**Protein abundance in mouse heart one day after sham surgery (rows 1–233 of 4207)**

Whole hearts were collected from adult mice one day after a sham operation, the control procedure for transverse aortic constriction: the chest is opened and the aorta exposed but not tied. Proteins were measured by isobaric-tag (TMT) mass spectrometry as the reference for the pressure-overload groups.

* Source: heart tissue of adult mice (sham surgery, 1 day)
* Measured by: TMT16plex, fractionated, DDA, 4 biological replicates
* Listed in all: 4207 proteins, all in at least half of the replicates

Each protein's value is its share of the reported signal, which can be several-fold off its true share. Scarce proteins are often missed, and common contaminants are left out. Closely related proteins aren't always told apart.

* Ttn Titin; 7.9%
* Myh6 Myosin-6; 7.4%
* Actc1 Actin, alpha cardiac muscle 1; 4.3%
* Slc25a4 ADP/ATP translocase 1; 1.7%
* Atp5f1a ATP synthase F(1) complex subunit alpha, mitochondrial; 1.6%
* Atp5f1b ATP synthase F(1) complex catalytic subunit beta, mitochondrial; 1.2%
* Atp2a2 Sarcoplasmic/endoplasmic reticulum calcium ATPase 2; 1%
* Myl3 Myosin light chain 3; 0.88%
* Hadha Trifunctional enzyme subunit alpha, mitochondrial; 0.85%
* Mybpc3 Myosin-binding protein C, cardiac-type; 0.8%
* Aco2 Aconitate hydratase, mitochondrial; 0.77%
* Tpm1 Tropomyosin alpha-1 chain; 0.75%
* Ckmt2 Creatine kinase S-type, mitochondrial; 0.72%
* Idh2 Isocitrate dehydrogenase [NADP], mitochondrial; 0.69%
* Mdh2 Malate dehydrogenase, mitochondrial; 0.65%
* Ckm Creatine kinase M-type; 0.61%
* Ndufs1 NADH-ubiquinone oxidoreductase 75 kDa subunit, mitochondrial; 0.61%
* Mdh1 Malate dehydrogenase, cytoplasmic; 0.57%
* Actn2 Alpha-actinin-2; 0.56%
* Got2 Aspartate aminotransferase, mitochondrial; 0.56%
* Atp5po ATP synthase peripheral stalk subunit OSCP, mitochondrial; 0.54%
* Fabp3 Fatty acid-binding protein, heart; 0.51%
* Tnni3 Troponin I, cardiac muscle; 0.5%
* Cox6c Cytochrome c oxidase subunit 6C; 0.5%
* Hba Hemoglobin subunit alpha; 0.49%
* Pgk1 Phosphoglycerate kinase 1; 0.48%
* Hspd1 60 kDa heat shock protein, mitochondrial; 0.47%
* Nnt NAD(P) transhydrogenase, mitochondrial; 0.47%
* Myl2 Myosin regulatory light chain 2, ventricular/cardiac muscle isoform; 0.46%
* Mb Myoglobin; 0.45%
* Hadhb Trifunctional enzyme subunit beta, mitochondrial; 0.45%
* Hbb-bs Beta-globin; 0.45%
* Sucla2 Succinate--CoA ligase [ADP-forming] subunit beta, mitochondrial; 0.45%
* Aldoa Fructose-bisphosphate aldolase A; 0.45%
* Atp5pd ATP synthase peripheral stalk subunit d, mitochondrial; 0.44%
* Cs Citrate synthase, mitochondrial; 0.42%
* Acaa2 3-ketoacyl-CoA thiolase, mitochondrial; 0.41%
* Dsp Desmoplakin; 0.41%
* Des Desmin; 0.41%
* Cox5a Cytochrome c oxidase subunit 5A, mitochondrial; 0.4%
* Eno3 Beta-enolase; 0.38%
* Atp5mc3 ATP synthase F(0) complex subunit C3, mitochondrial; 0.38%
* Mtco2 Cytochrome c oxidase subunit 2; 0.38%
* Pkm Pyruvate kinase PKM; 0.36%
* Atp1a1 Sodium/potassium-transporting ATPase subunit alpha-1; 0.36%
* Pygm Glycogen phosphorylase, muscle form; 0.36%
* Ndufv1 NADH dehydrogenase [ubiquinone] flavoprotein 1, mitochondrial; 0.35%
* Ahnak AHNAK nucleoprotein (desmoyokin); 0.34%
* Ogdh 2-oxoglutarate dehydrogenase complex component E1; 0.34%
* Myom2 Myomesin 2; 0.34%
* Pdha1 Pyruvate dehydrogenase E1 component subunit alpha, somatic form, mitochondrial; 0.34%
* Plec Plectin; 0.33%
* Etfb Electron transfer flavoprotein subunit beta; 0.33%
* Fh Fumarate hydratase, mitochondrial; 0.32%
* Myom1 Myomesin-1; 0.32%
* Cycs Cytochrome c, somatic; 0.31%
* Flnc Filamin-C; 0.31%
* Obscn Obscurin; 0.3%
* Acsl1 Long-chain-fatty-acid--CoA ligase 1; 0.3%
* Hspa8 Heat shock cognate 71 kDa protein; 0.29%
* Uqcrc2 Cytochrome b-c1 complex subunit 2, mitochondrial; 0.29%
* Gapdh Glyceraldehyde-3-phosphate dehydrogenase; 0.27%
* Dlat Dihydrolipoyllysine-residue acetyltransferase component of pyruvate dehydrogenase complex, mitochondrial; 0.27%
* Immt MICOS complex subunit Mic60; 0.26%
* Acadl Long-chain specific acyl-CoA dehydrogenase, mitochondrial; 0.26%
* Sptan1 Spectrin alpha chain, non-erythrocytic 1; 0.26%
* Sdha Succinate dehydrogenase [ubiquinone] flavoprotein subunit, mitochondrial; 0.26%
* Atp5f1c ATP synthase F(1) complex subunit gamma, mitochondrial; 0.26%
* Vdac1 Non-selective voltage-gated ion channel VDAC1; 0.26%
* Hspa9 Stress-70 protein, mitochondrial; 0.26%
* Etfa Electron transfer flavoprotein subunit alpha, mitochondrial; 0.26%
* Hadh Hydroxyacyl-coenzyme A dehydrogenase, mitochondrial; 0.25%
* Slc25a3 Solute carrier family 25 member 3; 0.25%
* Ryr2 Ryanodine receptor 2; 0.25%
* Acadm Medium-chain specific acyl-CoA dehydrogenase, mitochondrial; 0.25%
* Dld Dihydrolipoyl dehydrogenase, mitochondrial; 0.25%
* Vcl Vinculin; 0.25%
* Got1 Aspartate aminotransferase, cytoplasmic; 0.25%
* Lama2 Laminin subunit alpha-2; 0.24%
* Cox4i1 Cytochrome c oxidase subunit 4 isoform 1, mitochondrial; 0.24%
* Idh3a Isocitrate dehydrogenase [NAD] subunit alpha, mitochondrial; 0.24%
* Ldhb L-lactate dehydrogenase B chain; 0.23%
* Gatd3 Glutamine amidotransferase-like class 1 domain-containing protein 3, mitochondrial; 0.23%
* Ndufb4 NADH dehydrogenase [ubiquinone] 1 beta subcomplex subunit 4; 0.23%
* Sdhb Succinate dehydrogenase [ubiquinone] iron-sulfur subunit, mitochondrial; 0.23%
* Echs1 Enoyl-CoA hydratase, mitochondrial; 0.22%
* Hsp90ab1 Heat shock protein HSP 90-beta; 0.22%
* Etfdh Electron transfer flavoprotein-ubiquinone oxidoreductase, mitochondrial; 0.22%
* Tnnt2 Troponin T, cardiac muscle; 0.21%
* Srl Sarcalumenin; 0.21%
* Tufm Elongation factor Tu, mitochondrial; 0.2%
* Pdhb Pyruvate dehydrogenase E1 component subunit beta, mitochondrial; 0.2%
* Pgam2 Phosphoglycerate mutase 2; 0.2%
* Csrp3 Cysteine and glycine-rich protein 3; 0.2%
* Hspe1 10 kDa heat shock protein, mitochondrial; 0.2%
* Eef1a2 Elongation factor 1-alpha 2; 0.2%
* Atp5pb ATP synthase peripheral stalk subunit b, mitochondrial; 0.2%
* Naca Nascent polypeptide-associated complex subunit alpha, muscle-specific form; 0.2%
* Acat1 Acetyl-CoA acetyltransferase, mitochondrial; 0.2%
* Tf Serotransferrin; 0.2%
* Prdx1 Peroxiredoxin-1; 0.19%
* Col6a3 Collagen, type VI, alpha 3; 0.19%
* Cpt2 Carnitine O-palmitoyltransferase 2, mitochondrial; 0.19%
* Oxct1 Succinyl-CoA:3-ketoacid coenzyme A transferase 1, mitochondrial; 0.18%
* Acads Short-chain specific acyl-CoA dehydrogenase, mitochondrial; 0.18%
* Slc25a5 ADP/ATP translocase 2; 0.18%
* Acadvl Very long-chain specific acyl-CoA dehydrogenase, mitochondrial; 0.18%
* Hspg2 Basement membrane-specific heparan sulfate proteoglycan core protein; 0.18%
* Uqcrfs1 Cytochrome b-c1 complex subunit Rieske, mitochondrial; 0.18%
* Gpi Glucose-6-phosphate isomerase; 0.17%
* Nebl Nebulette; 0.17%
* Uqcrc1 Cytochrome b-c1 complex subunit 1, mitochondrial; 0.17%
* Ndufs2 NADH dehydrogenase [ubiquinone] iron-sulfur protein 2, mitochondrial; 0.17%
* Tubb4b Tubulin beta-4B chain; 0.16%
* Cox6b1 Cytochrome c oxidase subunit 6B1; 0.16%
* Tuba1b Tubulin alpha-1B chain; 0.16%
* Cyc1 Cytochrome c1, heme protein, mitochondrial; 0.16%
* Tpi1 Triosephosphate isomerase; 0.15%
* Fhl2 Four and a half LIM domains protein 2; 0.15%
* Hspa5 Endoplasmic reticulum chaperone BiP; 0.15%
* Serpina1a Alpha-1-antitrypsin 1-1; 0.15%
* Myh7 Myosin-7; 0.15%
* Sptbn1 Spectrin beta chain, non-erythrocytic 1; 0.15%
* Atp5f1d ATP synthase F(1) complex subunit delta, mitochondrial; 0.15%
* Nipsnap2 Protein NipSnap homolog 2; 0.15%
* Msn Moesin; 0.15%
* Cryab Alpha-crystallin B chain; 0.15%
* H2bc9 Histone H2B type 1-H; 0.15%
* Cox5b Cytochrome c oxidase subunit 5B, mitochondrial; 0.14%
* Ech1 Delta(3,5)-Delta(2,4)-dienoyl-CoA isomerase, mitochondrial; 0.14%
* Eef2 Elongation factor 2; 0.14%
* Eno1 Alpha-enolase; 0.14%
* Crat Carnitine O-acetyltransferase; 0.13%
* Fabp4 Fatty acid-binding protein, adipocyte; 0.13%
* Pdlim5 PDZ and LIM domain protein 5; 0.13%
* Prdx3 Thioredoxin-dependent peroxide reductase, mitochondrial; 0.13%
* Vcp Transitional endoplasmic reticulum ATPase; 0.13%
* Dlst Dihydrolipoyllysine-residue succinyltransferase component of 2-oxoglutarate dehydrogenase complex, mitochondrial; 0.13%
* Myh9 Myosin-9; 0.13%
* Ndufa8 NADH dehydrogenase [ubiquinone] 1 alpha subcomplex subunit 8; 0.13%
* C3 Complement C3; 0.13%
* Ldb3 LIM domain-binding protein 3; 0.13%
* Aldh6a1 Methylmalonate-semialdehyde/malonate-semialdehyde dehydrogenase [acylating], mitochondrial; 0.13%
* Idh3g Isocitrate dehydrogenase [NAD] subunit gamma 1, mitochondrial; 0.13%
* Ndufa10 NADH dehydrogenase [ubiquinone] 1 alpha subcomplex subunit 10, mitochondrial; 0.13%
* Suclg1 Succinate--CoA ligase [ADP/GDP-forming] subunit alpha, mitochondrial; 0.13%
* Ppif Peptidyl-prolyl cis-trans isomerase F, mitochondrial; 0.13%
* Hk1 Hexokinase-1; 0.13%
* Ivd Isovaleryl-CoA dehydrogenase, mitochondrial; 0.13%
* Aldh4a1 Delta-1-pyrroline-5-carboxylate dehydrogenase, mitochondrial; 0.12%
* Decr1 2,4-dienoyl-CoA reductase [(3E)-enoyl-CoA-producing], mitochondrial; 0.12%
* Fbn1 Fibrillin-1; 0.12%
* Myoz2 Myozenin-2; 0.12%
* Ak1 Adenylate kinase isoenzyme 1; 0.12%
* Dmd Dystrophin; 0.12%
* Tln1 Talin-1; 0.12%
* Pygb Glycogen phosphorylase, brain form; 0.12%
* Ndufa13 NADH dehydrogenase [ubiquinone] 1 alpha subcomplex subunit 13; 0.12%
* Map4 Microtubule-associated protein 4; 0.12%
* Cpt1b Carnitine O-palmitoyltransferase 1, muscle isoform; 0.12%
* Slc25a12 Electrogenic aspartate/glutamate antiporter SLC25A12, mitochondrial; 0.11%
* Idh3b Isocitrate dehydrogenase; 0.11%
* Pfkm ATP-dependent 6-phosphofructokinase, muscle type; 0.11%
* Pdhx Pyruvate dehydrogenase protein X component, mitochondrial; 0.11%
* Lamc1 Laminin subunit gamma-1; 0.11%
* Atp5mf ATP synthase F(0) complex subunit f, mitochondrial; 0.11%
* Park7 Parkinson disease protein 7 homolog; 0.11%
* Phb2 Prohibitin-2; 0.11%
* Ndufb10 NADH dehydrogenase [ubiquinone] 1 beta subcomplex subunit 10; 0.11%
* Lonp1 Lon protease homolog, mitochondrial; 0.1%
* Ndufa7 NADH dehydrogenase [ubiquinone] 1 alpha subcomplex subunit 7; 0.1%
* Aldh2 Aldehyde dehydrogenase, mitochondrial; 0.1%
* Ndufa9 NADH dehydrogenase [ubiquinone] 1 alpha subcomplex subunit 9, mitochondrial; 0.1%
* Uba1 Ubiquitin-like modifier-activating enzyme 1; 0.1%
* Ndufa4 Cytochrome c oxidase subunit NDUFA4; 0.1%
* Chchd3 MICOS complex subunit Mic19; 0.1%
* Lmna Prelamin-A/C; 0.1%
* Akr1b1 Aldo-keto reductase family 1 member B1; 0.1%
* Aifm1 Apoptosis-inducing factor 1, mitochondrial; 0.1%
* Ndufb5 NADH dehydrogenase [ubiquinone] 1 beta subcomplex subunit 5, mitochondrial; 0.1%
* Ndufc2 NADH dehydrogenase [ubiquinone] 1 subunit C2; 0.099%
* Vdac2 Non-selective voltage-gated ion channel VDAC2; 0.099%
* Plin4 Perilipin-4; 0.097%
* Lamb1 Laminin subunit beta-1; 0.096%
* Txn Thioredoxin; 0.095%
* Pcca Propionyl-CoA carboxylase alpha chain, mitochondrial; 0.095%
* Nme2 Nucleoside diphosphate kinase B; 0.094%
* Ldha L-lactate dehydrogenase A chain; 0.094%
* Sorbs1 Sorbin and SH3 domain-containing protein 1; 0.093%
* Dhrs4 Dehydrogenase/reductase SDR family member 4; 0.092%
* Auh Methylglutaconyl-CoA hydratase, mitochondrial; 0.09%
* Flna Filamin-A; 0.09%
* Prdx5 Peroxiredoxin-5, mitochondrial; 0.089%
* Lrpprc Leucine-rich PPR motif-containing protein, mitochondrial; 0.089%
* Vwa8 von Willebrand factor A domain-containing protein 8; 0.089%
* Uqcrb Cytochrome b-c1 complex subunit 7; 0.089%
* Cd36 Platelet glycoprotein 4; 0.088%
* Eef1g Elongation factor 1-gamma; 0.088%
* Acss1 Acetyl-coenzyme A synthetase 2-like, mitochondrial; 0.086%
* Vdac3 Non-selective voltage-gated ion channel VDAC3; 0.086%
* Ugp2 UTP--glucose-1-phosphate uridylyltransferase; 0.086%
* Ndufs7 NADH dehydrogenase [ubiquinone] iron-sulfur protein 7, mitochondrial; 0.085%
* Crip2 Cysteine-rich protein 2; 0.085%
* Anxa6 Annexin A6; 0.085%
* Prdx2 Peroxiredoxin-2; 0.085%
* Phb1 Prohibitin 1; 0.084%
* Ndrg2 Protein NDRG2; 0.083%
* Hsdl2 Hydroxysteroid dehydrogenase-like protein 2; 0.082%
* Atp5mg ATP synthase F(0) complex subunit g, mitochondrial; 0.082%
* Cavin1 Caveolae-associated protein 1; 0.082%
* Prdx6 Peroxiredoxin-6; 0.082%
* Dync1h1 Cytoplasmic dynein 1 heavy chain 1; 0.082%
* Ndufa5 NADH dehydrogenase [ubiquinone] 1 alpha subcomplex subunit 5; 0.081%
* Smyd1 Histone-lysine N-methyltransferase Smyd1; 0.081%
* Eci1 Enoyl-CoA delta isomerase 1, mitochondrial; 0.08%
* Ndufa6 NADH dehydrogenase [ubiquinone] 1 alpha subcomplex subunit 6; 0.079%
* Trim72 Tripartite motif-containing protein 72; 0.079%
* Vim Vimentin; 0.078%
* Pgm1 Phosphoglucomutase-1; 0.078%
* Ndufs5 NADH dehydrogenase [ubiquinone] iron-sulfur protein 5; 0.078%
* Atp1b1 Sodium/potassium-transporting ATPase subunit beta-1; 0.077%
* Ephx2 Bifunctional epoxide hydrolase 2; 0.077%
* Sorbs2 Sorbin and SH3 domain-containing protein 2; 0.077%
* Coq9 Ubiquinone biosynthesis protein COQ9, mitochondrial; 0.077%
* Serpina3k Serine protease inhibitor A3K; 0.076%
* Pccb Propionyl-CoA carboxylase beta chain, mitochondrial; 0.076%
* Pkp2 Plakophilin-2; 0.076%
* Ablim1 Actin-binding LIM protein 1; 0.076%
* Ndufs3 NADH dehydrogenase [ubiquinone] iron-sulfur protein 3, mitochondrial; 0.075%
* Acot13 Acyl-coenzyme A thioesterase 13; 0.075%
* Mug1 Murinoglobulin-1; 0.075%
* Agl Glycogen debranching enzyme; 0.075%
* Pzp Pregnancy zone protein; 0.075%

Sarcomere proteins (titin, alpha-myosin heavy chain Myh6, cardiac actin) lead the list, followed by mitochondrial energy proteins such as the ADP/ATP translocase and ATP synthase subunits, as expected for oxidative cardiac muscle. Albumin and haemoglobin chains come from blood remaining in the tissue.